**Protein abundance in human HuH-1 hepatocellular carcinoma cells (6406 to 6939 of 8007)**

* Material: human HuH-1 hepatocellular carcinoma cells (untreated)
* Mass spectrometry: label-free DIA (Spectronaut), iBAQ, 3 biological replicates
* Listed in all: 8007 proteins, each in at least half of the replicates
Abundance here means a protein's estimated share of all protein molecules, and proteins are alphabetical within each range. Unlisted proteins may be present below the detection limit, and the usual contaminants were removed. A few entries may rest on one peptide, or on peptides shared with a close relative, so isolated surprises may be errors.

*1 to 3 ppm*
{"gene": "ABHD15", "accession": "Q6UXT9"}
{"gene": "ACAD10", "accession": "Q6JQN1"}
{"gene": "ACAP1", "accession": "Q15027"}
{"gene": "ADAT2", "accession": "Q7Z6V5"}
{"gene": "AGMO", "accession": "Q6ZNB7"}
{"gene": "ALG8", "accession": "Q9BVK2"}
{"gene": "ANKLE2", "accession": "Q86XL3"}
{"gene": "AP5B1", "accession": "Q2VPB7"}
{"gene": "AP5M1", "accession": "Q9H0R1"}
{"gene": "ATF2", "accession": "P15336"}
{"gene": "BCAR3", "accession": "O75815"}
{"gene": "BORCS7", "accession": "Q96B45"}
{"gene": "BTN2A1", "accession": "Q7KYR7"}
{"gene": "C3orf33", "accession": "Q6P1S2"}
{"gene": "C3orf38", "accession": "Q5JPI3"}
{"gene": "C6orf47", "accession": "O95873"}
{"gene": "C6orf89", "accession": "Q6UWU4"}
{"gene": "CCDC61", "accession": "Q9Y6R9"}
{"gene": "CCND1", "accession": "P24385"}
{"gene": "CCNL2", "accession": "Q96S94"}
{"gene": "CDK17", "accession": "Q00537"}
{"gene": "CDKN2C", "accession": "P42773"}
{"gene": "CELF2", "accession": "O95319"}
{"gene": "CEP250", "accession": "Q9BV73"}
{"gene": "CHD7", "accession": "Q9P2D1"}
{"gene": "CIC", "accession": "Q96RK0"}
{"gene": "CLSPN", "accession": "Q9HAW4"}
{"gene": "COL5A1", "accession": "P20908"}
{"gene": "COL6A1", "accession": "P12109"}
{"gene": "COMMD6", "accession": "Q7Z4G1"}
{"gene": "COQ4", "accession": "Q9Y3A0"}
{"gene": "CROCC", "accession": "Q5TZA2"}
{"gene": "CRTC3", "accession": "Q6UUV7"}
{"gene": "CRYBG1", "accession": "Q9Y4K1"}
{"gene": "CSNK1G1", "accession": "Q9HCP0"}
{"gene": "DDX11", "accession": "Q96FC9"}
{"gene": "DECR2", "accession": "Q9NUI1"}
{"gene": "DENND2B", "accession": "P78524"}
{"gene": "DGKA", "accession": "P23743"}
{"gene": "DHX40", "accession": "Q8IX18"}
{"gene": "DNMBP", "accession": "Q6XZF7"}
{"gene": "DOCK1", "accession": "Q14185"}
{"gene": "DONSON", "accession": "Q9NYP3"}
{"gene": "DTD2", "accession": "Q96FN9"}
{"gene": "EAPP", "accession": "Q56P03"}
{"gene": "EDRF1", "accession": "Q3B7T1"}
{"gene": "ELOVL1", "accession": "Q9BW60"}
{"gene": "EMC9", "accession": "Q9Y3B6"}
{"gene": "EMILIN1", "accession": "Q9Y6C2"}
{"gene": "EMSY", "accession": "Q7Z589"}
{"gene": "ENTREP1", "accession": "Q15884"}
{"gene": "EPC1", "accession": "Q9H2F5"}
{"gene": "ESPL1", "accession": "Q14674"}
{"gene": "EXO1", "accession": "Q9UQ84"}
{"gene": "EXOC6B", "accession": "Q9Y2D4"}
{"gene": "FADS3", "accession": "Q9Y5Q0"}
{"gene": "FBXO2", "accession": "Q9UK22"}
{"gene": "FBXO28", "accession": "Q9NVF7"}
{"gene": "FDX2", "accession": "Q6P4F2"}
{"gene": "FLYWCH1", "accession": "Q4VC44"}
{"gene": "FOXRED2", "accession": "Q8IWF2"}
{"gene": "FRS2", "accession": "Q8WU20"}
{"gene": "GAB1", "accession": "Q13480"}
{"gene": "GPX7", "accession": "Q96SL4"}
{"gene": "GRIA3", "accession": "P42263"}
{"gene": "GSE1", "accession": "Q14687"}
{"gene": "HEATR6", "accession": "Q6AI08"}
{"gene": "HELZ", "accession": "P42694"}
{"gene": "HERC2", "accession": "O95714"}
{"gene": "HLA-G", "accession": "P17693"}
{"gene": "IFIH1", "accession": "Q9BYX4"}
{"gene": "IFT27", "accession": "Q9BW83"}
{"gene": "INPP5A", "accession": "Q14642"}
{"gene": "IRAK2", "accession": "O43187"}
{"gene": "ISCA2", "accession": "Q86U28"}
{"gene": "ITGB1BP1", "accession": "O14713"}
{"gene": "ITPKC", "accession": "Q96DU7"}
{"gene": "ITPR2", "accession": "Q14571"}
{"gene": "JMJD1C", "accession": "Q15652"}
{"gene": "KANSL1", "accession": "Q7Z3B3"}
{"gene": "KATNAL1", "accession": "Q9BW62"}
{"gene": "KDSR", "accession": "Q06136"}
{"gene": "KLHL7", "accession": "Q8IXQ5"}
{"gene": "KRIT1", "accession": "O00522"}
{"gene": "LATS1", "accession": "O95835"}
{"gene": "LCMT2", "accession": "O60294"}
{"gene": "LINC02877", "accession": "P0CE67"}
{"gene": "LRP8", "accession": "Q14114"}
{"gene": "LRRC14", "accession": "Q15048"}
{"gene": "MAGI1", "accession": "Q96QZ7"}
{"gene": "MAP3K4", "accession": "Q9Y6R4"}
{"gene": "MARCHF7", "accession": "Q9H992"}
{"gene": "MAU2", "accession": "Q9Y6X3"}
{"gene": "MCC", "accession": "P23508"}
{"gene": "MCM10", "accession": "Q7L590"}
{"gene": "METTL17", "accession": "Q9H7H0"}
{"gene": "METTL21A", "accession": "Q8WXB1"}
{"gene": "MFSD10", "accession": "Q14728"}
{"gene": "MGA", "accession": "Q8IWI9"}
{"gene": "MICALL2", "accession": "Q8IY33"}
{"gene": "MMADHC", "accession": "Q9H3L0"}
{"gene": "MMP24OS", "accession": "A0A0U1RRL7"}
{"gene": "MOB3A", "accession": "Q96BX8"}
{"gene": "MPZL2", "accession": "O60487"}
{"gene": "MSL1", "accession": "Q68DK7"}
{"gene": "MT-ND5", "accession": "P03915"}
{"gene": "MTSS2", "accession": "Q765P7"}
{"gene": "NAGPA", "accession": "Q9UK23"}
{"gene": "NBEAL2", "accession": "Q6ZNJ1"}
{"gene": "NCOA7", "accession": "Q8NI08"}
{"gene": "NDUFAF8", "accession": "A1L188"}
{"gene": "NECTIN1", "accession": "Q15223"}
{"gene": "NEK3", "accession": "P51956"}
{"gene": "NFAT5", "accession": "O94916"}
{"gene": "NGRN", "accession": "Q9NPE2"}
{"gene": "NISCH", "accession": "Q9Y2I1"}
{"gene": "NPRL3", "accession": "Q12980"}
{"gene": "NSD3", "accession": "Q9BZ95"}
{"gene": "OMA1", "accession": "Q96E52"}
{"gene": "OPHN1", "accession": "O60890"}
{"gene": "PABPC5", "accession": "Q96DU9"}
{"gene": "PANX1", "accession": "Q96RD7"}
{"gene": "PAPOLG", "accession": "Q9BWT3"}
{"gene": "PDK3", "accession": "Q15120"}
{"gene": "PDP1", "accession": "Q9P0J1"}
{"gene": "PHAF1", "accession": "Q9BSU1"}
{"gene": "PI4KA", "accession": "P42356"}
{"gene": "PLPP6", "accession": "Q8IY26"}
{"gene": "PLSCR1", "accession": "O15162"}
{"gene": "POLE", "accession": "Q07864"}
{"gene": "POTEKP", "accession": "Q9BYX7"}
{"gene": "PPP2R2D", "accession": "Q66LE6"}
{"gene": "PTPRJ", "accession": "Q12913"}
{"gene": "PUM3", "accession": "Q15397"}
{"gene": "PYROXD1", "accession": "Q8WU10"}
{"gene": "RAB30", "accession": "Q15771"}
{"gene": "RABGAP1L", "accession": "Q5R372"}
{"gene": "RBL1", "accession": "P28749"}
{"gene": "RC3H1", "accession": "Q5TC82"}
{"gene": "RNF128", "accession": "Q8TEB7"}
{"gene": "RNF149", "accession": "Q8NC42"}
{"gene": "RPL10L", "accession": "Q96L21"}
{"gene": "RS1", "accession": "O15537"}
{"gene": "RSBN1", "accession": "Q5VWQ0"}
{"gene": "RSPRY1", "accession": "Q96DX4"}
{"gene": "RTL8A", "accession": "Q9BWD3"}
{"gene": "RYBP", "accession": "Q8N488"}
{"gene": "SAGE1", "accession": "Q9NXZ1"}
{"gene": "SAMD4A", "accession": "Q9UPU9"}
{"gene": "SECISBP2L", "accession": "Q93073"}
{"gene": "SEL1L3", "accession": "Q68CR1"}
{"gene": "SELENOT", "accession": "P62341"}
{"gene": "SEMA4G", "accession": "Q9NTN9"}
{"gene": "SENP1", "accession": "Q9P0U3"}
{"gene": "SETD1A", "accession": "O15047"}
{"gene": "SGSH", "accession": "P51688"}
{"gene": "SH3PXD2B", "accession": "A1X283"}
{"gene": "SKA1", "accession": "Q96BD8"}
{"gene": "SLC20A2", "accession": "Q08357"}
{"gene": "SLC25A44", "accession": "Q96H78"}
{"gene": "SLC27A1", "accession": "Q6PCB7"}
{"gene": "SLC2A2", "accession": "P11168"}
{"gene": "SLC30A9", "accession": "Q6PML9"}
{"gene": "SLC38A1", "accession": "Q9H2H9"}
{"gene": "SLC43A1", "accession": "O75387"}
{"gene": "SLC9A6", "accession": "Q92581"}
{"gene": "SLCO2B1", "accession": "O94956"}
{"gene": "SMIM13", "accession": "P0DJ93"}
{"gene": "SSBP2", "accession": "P81877"}
{"gene": "SYTL4", "accession": "Q96C24"}
{"gene": "TANGO6", "accession": "Q9C0B7"}
{"gene": "TANK", "accession": "Q92844"}
{"gene": "TATDN3", "accession": "Q17R31"}
{"gene": "TBC1D2B", "accession": "Q9UPU7"}
{"gene": "TGFB2", "accession": "P61812"}
{"gene": "TMEM168", "accession": "Q9H0V1"}
{"gene": "TMEM184A", "accession": "Q6ZMB5"}
{"gene": "TNRC6B", "accession": "Q9UPQ9"}
{"gene": "TTC13", "accession": "Q8NBP0"}
{"gene": "TTC28", "accession": "Q96AY4"}
{"gene": "TTC39C", "accession": "Q8N584"}
{"gene": "TTF1", "accession": "Q15361"}
{"gene": "TUBE1", "accession": "Q9UJT0"}
{"gene": "TUT4", "accession": "Q5TAX3"}
{"gene": "UBE2E2", "accession": "Q96LR5"}
{"gene": "UGT2B17", "accession": "O75795"}
{"gene": "USF2", "accession": "Q15853"}
{"gene": "USP32", "accession": "Q8NFA0"}
{"gene": "VCAM1", "accession": "P19320"}
{"gene": "VCAN", "accession": "P13611"}
{"gene": "VEZT", "accession": "Q9HBM0"}
{"gene": "VPS35L", "accession": "Q7Z3J2"}
{"gene": "WDR41", "accession": "Q9HAD4"}
{"gene": "WDR62", "accession": "O43379"}
{"gene": "WDTC1", "accession": "Q8N5D0"}
{"gene": "WEE1", "accession": "P30291"}
{"gene": "XPO6", "accession": "Q96QU8"}
{"gene": "ZBTB7B", "accession": "O15156"}
{"gene": "ZDHHC17", "accession": "Q8IUH5"}
{"gene": "ZFYVE21", "accession": "Q9BQ24"}
{"gene": "ZFYVE27", "accession": "Q5T4F4"}
{"gene": "ZHX3", "accession": "Q9H4I2"}
{"gene": "ZNF219", "accession": "Q9P2Y4"}
{"gene": "ZNF318", "accession": "Q5VUA4"}
{"gene": "ZNF556", "accession": "Q9HAH1"}
{"gene": "ZNF609", "accession": "O15014"}
{"gene": "ZSWIM8", "accession": "A7E2V4"}

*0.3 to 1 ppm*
{"gene": "ABCA1", "accession": "O95477"}
{"gene": "ABL2", "accession": "P42684"}
{"gene": "ABRAXAS1", "accession": "Q6UWZ7"}
{"gene": "ADAT3", "accession": "Q96EY9"}
{"gene": "ADGRG6", "accession": "Q86SQ4"}
{"gene": "AFMID", "accession": "Q63HM1"}
{"gene": "AGPAT4", "accession": "Q9NRZ5"}
{"gene": "AKAP11", "accession": "Q9UKA4"}
{"gene": "ALDH1L2", "accession": "Q3SY69"}
{"gene": "AMBRA1", "accession": "Q9C0C7"}
{"gene": "AMOTL1", "accession": "Q8IY63"}
{"gene": "AMOTL2", "accession": "Q9Y2J4"}
{"gene": "ANKRD30B", "accession": "Q9BXX2"}
{"gene": "ANKRD54", "accession": "Q6NXT1"}
{"gene": "APAF1", "accession": "O14727"}
{"gene": "APBB2", "accession": "Q92870"}
{"gene": "APEX2", "accession": "Q9UBZ4"}
{"gene": "ARHGAP11A", "accession": "Q6P4F7"}
{"gene": "ARID4A", "accession": "P29374"}
{"gene": "ASB1", "accession": "Q9Y576"}
{"gene": "ASB3", "accession": "Q9Y575"}
{"gene": "ASPHD1", "accession": "Q5U4P2"}
{"gene": "ATAD5", "accession": "Q96QE3"}
{"gene": "ATG14", "accession": "Q6ZNE5"}
{"gene": "ATP8B1", "accession": "O43520"}
{"gene": "ATXN1", "accession": "P54253"}
{"gene": "B3GNT2", "accession": "Q9NY97"}
{"gene": "BANP", "accession": "Q8N9N5"}
{"gene": "BBX", "accession": "Q8WY36"}
{"gene": "BCAS3", "accession": "Q9H6U6"}
{"gene": "BIRC2", "accession": "Q13490"}
{"gene": "BIRC3", "accession": "Q13489"}
{"gene": "BLTP3A", "accession": "Q6BDS2"}
{"gene": "BNIP3", "accession": "Q12983"}
{"gene": "BRCA1", "accession": "P38398"}
{"gene": "C2", "accession": "P06681"}
{"gene": "C7orf25", "accession": "Q9BPX7"}
{"gene": "CAMKK1", "accession": "Q8N5S9"}
{"gene": "CARD10", "accession": "Q9BWT7"}
{"gene": "CASP10", "accession": "Q92851"}
{"gene": "CAV2", "accession": "P51636"}
{"gene": "CCDC102A", "accession": "Q96A19"}
{"gene": "CCDC28A", "accession": "Q8IWP9"}
{"gene": "CCDC85C", "accession": "A6NKD9"}
{"gene": "CCDC90B", "accession": "Q9GZT6"}
{"gene": "CCM2", "accession": "Q9BSQ5"}
{"gene": "CCNT2", "accession": "O60583"}
{"gene": "CDCA2", "accession": "Q69YH5"}
{"gene": "CDKN1B", "accession": "P46527"}
{"gene": "CDKN2AIPNL", "accession": "Q96HQ2"}
{"gene": "CDKN2B", "accession": "P42772"}
{"gene": "CDR2", "accession": "Q01850"}
{"gene": "CEACAM7", "accession": "Q14002"}
{"gene": "CENPK", "accession": "Q9BS16"}
{"gene": "CENPN", "accession": "Q96H22"}
{"gene": "CEP192", "accession": "Q8TEP8"}
{"gene": "CEP72", "accession": "Q9P209"}
{"gene": "CEP78", "accession": "Q5JTW2"}
{"gene": "CERS5", "accession": "Q8N5B7"}
{"gene": "CFI", "accession": "P05156"}
{"gene": "CGREF1", "accession": "Q99674"}
{"gene": "CKAP2L", "accession": "Q8IYA6"}
{"gene": "CLASRP", "accession": "Q8N2M8"}
{"gene": "CLK2", "accession": "P49760"}
{"gene": "CMIP", "accession": "Q8IY22"}
{"gene": "COA8", "accession": "Q96IL0"}
{"gene": "COL6A2", "accession": "P12110"}
{"gene": "CRCP", "accession": "O75575"}
{"gene": "CREB3L3", "accession": "Q68CJ9"}
{"gene": "CRLS1", "accession": "Q9UJA2"}
{"gene": "CTIF", "accession": "O43310"}
{"gene": "CYP1B1", "accession": "Q16678"}
{"gene": "CYREN", "accession": "Q9BWK5"}
{"gene": "D2HGDH", "accession": "Q8N465"}
{"gene": "DCUN1D4", "accession": "Q92564"}
{"gene": "DDHD1", "accession": "Q8NEL9"}
{"gene": "DDX11L8", "accession": "A8MPP1"}
{"gene": "DIP2A", "accession": "Q14689"}
{"gene": "DIPK1A", "accession": "Q5T7M9"}
{"gene": "DIS3L", "accession": "Q8TF46"}
{"gene": "DLC1", "accession": "Q96QB1"}
{"gene": "DMXL1", "accession": "Q9Y485"}
{"gene": "DMXL2", "accession": "Q8TDJ6"}
{"gene": "DNAH3", "accession": "Q8TD57"}
{"gene": "DNAJC14", "accession": "Q6Y2X3"}
{"gene": "DOCK6", "accession": "Q96HP0"}
{"gene": "DPY30", "accession": "Q9C005"}
{"gene": "DROSHA", "accession": "Q9NRR4"}
{"gene": "DZIP1", "accession": "Q86YF9"}
{"gene": "EDIL3", "accession": "O43854"}
{"gene": "EPM2A", "accession": "B3EWF7"}
{"gene": "EPS8L1", "accession": "Q8TE68"}
{"gene": "ERBB3", "accession": "P21860"}
{"gene": "ESRRA", "accession": "P11474"}
{"gene": "EVI5", "accession": "O60447"}
{"gene": "FAM151A", "accession": "Q8WW52"}
{"gene": "FAM184A", "accession": "Q8NB25"}
{"gene": "FAM185A", "accession": "Q8N0U4"}
{"gene": "FAM193A", "accession": "P78312"}
{"gene": "FAM221A", "accession": "A4D161"}
{"gene": "FASTKD3", "accession": "Q14CZ7"}
{"gene": "FBRS", "accession": "Q9HAH7"}
{"gene": "FBXL6", "accession": "Q8N531"}
{"gene": "FBXL8", "accession": "Q96CD0"}
{"gene": "FGD5", "accession": "Q6ZNL6"}
{"gene": "FGFR3", "accession": "P22607"}
{"gene": "FGFR4", "accession": "P22455"}
{"gene": "FIRRM", "accession": "Q9NSG2"}
{"gene": "FKBPL", "accession": "Q9UIM3"}
{"gene": "FKRP", "accession": "Q9H9S5"}
{"gene": "FOXJ3", "accession": "Q9UPW0"}
{"gene": "FOXP4", "accession": "Q8IVH2"}
{"gene": "FRMD6", "accession": "Q96NE9"}
{"gene": "FUOM", "accession": "A2VDF0"}
{"gene": "GARNL3", "accession": "Q5VVW2"}
{"gene": "GEN1", "accession": "Q17RS7"}
{"gene": "GFOD2", "accession": "Q3B7J2"}
{"gene": "GGNBP2", "accession": "Q9H3C7"}
{"gene": "GID4", "accession": "Q8IVV7"}
{"gene": "GIGYF1", "accession": "O75420"}
{"gene": "GLCE", "accession": "O94923"}
{"gene": "GNPTG", "accession": "Q9UJJ9"}
{"gene": "GON4L", "accession": "Q3T8J9"}
{"gene": "GPR26", "accession": "Q8NDV2"}
{"gene": "GRTP1", "accession": "Q5TC63"}
{"gene": "GSTCD", "accession": "Q8NEC7"}
{"gene": "HDAC4", "accession": "P56524"}
{"gene": "HEATR5A", "accession": "Q86XA9"}
{"gene": "HEXIM2", "accession": "Q96MH2"}
{"gene": "HHEX", "accession": "Q03014"}
{"gene": "HLA-H", "accession": "P01893"}
{"gene": "HYCC1", "accession": "Q9BYI3"}
{"gene": "IFT122", "accession": "Q9HBG6"}
{"gene": "IFT22", "accession": "Q9H7X7"}
{"gene": "IFT57", "accession": "Q9NWB7"}
{"gene": "IGSF1", "accession": "Q8N6C5"}
{"gene": "IL16", "accession": "Q14005"}
{"gene": "IL1RAP", "accession": "Q9NPH3"}
{"gene": "INAVA", "accession": "Q3KP66"}
{"gene": "ING1", "accession": "Q9UK53"}
{"gene": "INPP5D", "accession": "Q92835"}
{"gene": "ITM2C", "accession": "Q9NQX7"}
{"gene": "KDM3A", "accession": "Q9Y4C1"}
{"gene": "KDM6A", "accession": "O15550"}
{"gene": "KIF13A", "accession": "Q9H1H9"}
{"gene": "KIF16B", "accession": "Q96L93"}
{"gene": "KLHL11", "accession": "Q9NVR0"}
{"gene": "KLHL22", "accession": "Q53GT1"}
{"gene": "KMT2B", "accession": "Q9UMN6"}
{"gene": "KPTN", "accession": "Q9Y664"}
{"gene": "LARP1B", "accession": "Q659C4"}
{"gene": "LPIN1", "accession": "Q14693"}
{"gene": "LPIN3", "accession": "Q9BQK8"}
{"gene": "LRP10", "accession": "Q7Z4F1"}
{"gene": "LRRC41", "accession": "Q15345"}
{"gene": "LRRC8C", "accession": "Q8TDW0"}
{"gene": "LSM11", "accession": "P83369"}
{"gene": "MACIR", "accession": "Q96GV9"}
{"gene": "MADD", "accession": "Q8WXG6"}
{"gene": "MAPK6", "accession": "Q16659"}
{"gene": "MBD4", "accession": "O95243"}
{"gene": "MBIP", "accession": "Q9NS73"}
{"gene": "MCRS1", "accession": "Q96EZ8"}
{"gene": "MEGF9", "accession": "Q9H1U4"}
{"gene": "MEIS1", "accession": "O00470"}
{"gene": "MELK", "accession": "Q14680"}
{"gene": "Mgu", "accession": "P10746"}
{"gene": "MIB2", "accession": "Q96AX9"}
{"gene": "MIS18BP1", "accession": "Q6P0N0"}
{"gene": "MMAA", "accession": "Q8IVH4"}
{"gene": "MPDZ", "accession": "O75970"}
{"gene": "MTFR2", "accession": "Q6P444"}
{"gene": "MTNAP1", "accession": "Q9BSJ5"}
{"gene": "MTRES1", "accession": "Q9P0P8"}
{"gene": "MTRF1L", "accession": "Q9UGC7"}
{"gene": "N4BP1", "accession": "O75113"}
{"gene": "NAAA", "accession": "Q02083"}
{"gene": "NCKAP5L", "accession": "Q9HCH0"}
{"gene": "NCOA6", "accession": "Q14686"}
{"gene": "NFKBIE", "accession": "O00221"}
{"gene": "NR2C2", "accession": "P49116"}
{"gene": "NSD2", "accession": "O96028"}
{"gene": "OAF", "accession": "Q86UD1"}
{"gene": "ODC1", "accession": "P11926"}
{"gene": "OIP5", "accession": "O43482"}
{"gene": "ONECUT1", "accession": "Q9UBC0"}
{"gene": "PCNT", "accession": "O95613"}
{"gene": "PCSK9", "accession": "Q8NBP7"}
{"gene": "PDLIM2", "accession": "Q96JY6"}
{"gene": "PDSS1", "accession": "Q5T2R2"}
{"gene": "PET117", "accession": "Q6UWS5"}
{"gene": "PEX1", "accession": "O43933"}
{"gene": "PEX5", "accession": "P50542"}
{"gene": "PI4K2B", "accession": "Q8TCG2"}
{"gene": "PIAS2", "accession": "O75928"}
{"gene": "PIEZO1", "accession": "Q92508"}
{"gene": "PIK3C2B", "accession": "O00750"}
{"gene": "PIK3CA", "accession": "P42336"}
{"gene": "PJA2", "accession": "O43164"}
{"gene": "PLCD1", "accession": "P51178"}
{"gene": "PLEKHF1", "accession": "Q96S99"}
{"gene": "PLEKHO2", "accession": "Q8TD55"}
{"gene": "PLXNA4", "accession": "Q9HCM2"}
{"gene": "PMS2P11", "accession": "Q13670"}
{"gene": "PNPLA4", "accession": "P41247"}
{"gene": "POLE2", "accession": "P56282"}
{"gene": "POLR3H", "accession": "Q9Y535"}
{"gene": "POM121", "accession": "Q96HA1"}
{"gene": "POMGNT2", "accession": "Q8NAT1"}
{"gene": "PON1", "accession": "P27169"}
{"gene": "PPDPF", "accession": "Q9H3Y8"}
{"gene": "PPM1L", "accession": "Q5SGD2"}
{"gene": "PPP1R14A", "accession": "Q96A00"}
{"gene": "PPP1R37", "accession": "O75864"}
{"gene": "PRELID3B", "accession": "Q9Y3B1"}
{"gene": "PRR12", "accession": "Q9ULL5"}
{"gene": "PRSS23", "accession": "O95084"}
{"gene": "PTOV1", "accession": "Q86YD1"}
{"gene": "PTPN14", "accession": "Q15678"}
{"gene": "PTPN3", "accession": "P26045"}
{"gene": "PXDC1", "accession": "Q5TGL8"}
{"gene": "RALGPS2", "accession": "Q86X27"}
{"gene": "RAP1GAP", "accession": "P47736"}
{"gene": "RAPGEF6", "accession": "Q8TEU7"}
{"gene": "RASA2", "accession": "Q15283"}
{"gene": "RASA3", "accession": "Q14644"}
{"gene": "RB1CC1", "accession": "Q8TDY2"}
{"gene": "RBFA", "accession": "Q8N0V3"}
{"gene": "RBP1", "accession": "P09455"}
{"gene": "RBSN", "accession": "Q9H1K0"}
{"gene": "RGS10", "accession": "O43665"}
{"gene": "RMI1", "accession": "Q9H9A7"}
{"gene": "RNF10", "accession": "Q8N5U6"}
{"gene": "RNF123", "accession": "Q5XPI4"}
{"gene": "RNF138", "accession": "Q8WVD3"}
{"gene": "RNF141", "accession": "Q8WVD5"}
{"gene": "RNF185", "accession": "Q96GF1"}
{"gene": "RNF4", "accession": "P78317"}
{"gene": "RRAGA", "accession": "Q7L523"}
{"gene": "RRN3", "accession": "Q9NYV6"}
{"gene": "RSAD1", "accession": "Q9HA92"}
{"gene": "RXYLT1", "accession": "Q9Y2B1"}
{"gene": "S100A12", "accession": "P80511"}
{"gene": "SAPCD2", "accession": "Q86UD0"}
{"gene": "SECISBP2", "accession": "Q96T21"}
{"gene": "SEPSECS", "accession": "Q9HD40"}
{"gene": "SERPINE2", "accession": "P07093"}
{"gene": "SETD2", "accession": "Q9BYW2"}
{"gene": "SETDB1", "accession": "Q15047"}
{"gene": "SETX", "accession": "Q7Z333"}
{"gene": "SH3BP5L", "accession": "Q7L8J4"}
{"gene": "SH3RF1", "accession": "Q7Z6J0"}
{"gene": "SHANK2", "accession": "Q9UPX8"}
{"gene": "SHC2", "accession": "P98077"}
{"gene": "SIDT2", "accession": "Q8NBJ9"}
{"gene": "SIK2", "accession": "Q9H0K1"}
{"gene": "SIN3B", "accession": "O75182"}
{"gene": "SIPA1L3", "accession": "O60292"}
{"gene": "SLC19A3", "accession": "Q9BZV2"}
{"gene": "SLC25A26", "accession": "Q70HW3"}
{"gene": "SLC31A1", "accession": "O15431"}
{"gene": "SLC47A1", "accession": "Q96FL8"}
{"gene": "SLC9A1", "accession": "P19634"}
{"gene": "SMC6", "accession": "Q96SB8"}
{"gene": "SMURF2", "accession": "Q9HAU4"}
{"gene": "SNX13", "accession": "Q9Y5W8"}
{"gene": "SOX6", "accession": "P35712"}
{"gene": "SOX9", "accession": "P48436"}
{"gene": "SPHK1", "accession": "Q9NYA1"}
{"gene": "SPMAP2L", "accession": "P0DJG4"}
{"gene": "SRCAP", "accession": "Q6ZRS2"}
{"gene": "SRD5A3", "accession": "Q9H8P0"}
{"gene": "SRSF8", "accession": "Q9BRL6"}
{"gene": "SSTR2", "accession": "P30874"}
{"gene": "ST3GAL1", "accession": "Q11201"}
{"gene": "STARD4", "accession": "Q96DR4"}
{"gene": "STIM2", "accession": "Q9P246"}
{"gene": "STK11IP", "accession": "Q8N1F8"}
{"gene": "SULT1C2", "accession": "O00338"}
{"gene": "SUMF1", "accession": "Q8NBK3"}
{"gene": "SVIL", "accession": "O95425"}
{"gene": "SYP", "accession": "P08247"}
{"gene": "TAB3", "accession": "Q8N5C8"}
{"gene": "TBC1D2", "accession": "Q9BYX2"}
{"gene": "TBC1D22B", "accession": "Q9NU19"}
{"gene": "TBC1D8B", "accession": "Q0IIM8"}
{"gene": "TBX3", "accession": "O15119"}
{"gene": "TFE3", "accession": "P19532"}
{"gene": "THBS4", "accession": "P35443"}
{"gene": "TIMP3", "accession": "P35625"}
{"gene": "TLN2", "accession": "Q9Y4G6"}
{"gene": "TMEM135", "accession": "Q86UB9"}
{"gene": "TMEM260", "accession": "Q9NX78"}
{"gene": "TMEM59", "accession": "Q9BXS4"}
{"gene": "TMEM9", "accession": "Q9P0T7"}
{"gene": "TNK1", "accession": "Q13470"}
{"gene": "TNRC6A", "accession": "Q8NDV7"}
{"gene": "TOR3A", "accession": "Q9H497"}
{"gene": "TRAF3IP2", "accession": "O43734"}
{"gene": "TRDMT1", "accession": "O14717"}
{"gene": "TRIB1", "accession": "Q96RU8"}
{"gene": "TRIM4", "accession": "Q9C037"}
{"gene": "TSPAN7", "accession": "P41732"}
{"gene": "TSSK4", "accession": "Q6SA08"}
{"gene": "TTC14", "accession": "Q96N46"}
{"gene": "TTC17", "accession": "Q96AE7"}
{"gene": "TUBB2B", "accession": "Q9BVA1"}
{"gene": "TXNDC11", "accession": "Q6PKC3"}
{"gene": "TXNL4A", "accession": "P83876"}
{"gene": "UGT2A2", "accession": "P0DTE5"}
{"gene": "UHRF2", "accession": "Q96PU4"}
{"gene": "UNC119", "accession": "Q13432"}
{"gene": "USP1", "accession": "O94782"}
{"gene": "VANGL1", "accession": "Q8TAA9"}
{"gene": "VWA5B2", "accession": "Q8N398"}
{"gene": "WNT5A", "accession": "P41221"}
{"gene": "WWTR1", "accession": "Q9GZV5"}
{"gene": "XRCC3", "accession": "O43542"}
{"gene": "XYLT2", "accession": "Q9H1B5"}
{"gene": "YAF2", "accession": "Q8IY57"}
{"gene": "YEATS2", "accession": "Q9ULM3"}
{"gene": "ZBTB21", "accession": "Q9ULJ3"}
{"gene": "ZBTB33", "accession": "Q86T24"}
{"gene": "ZNF362", "accession": "Q5T0B9"}
{"gene": "ZNF581", "accession": "Q9P0T4"}
{"gene": "ZNF592", "accession": "Q92610"}
{"gene": "ZNF629", "accession": "Q9UEG4"}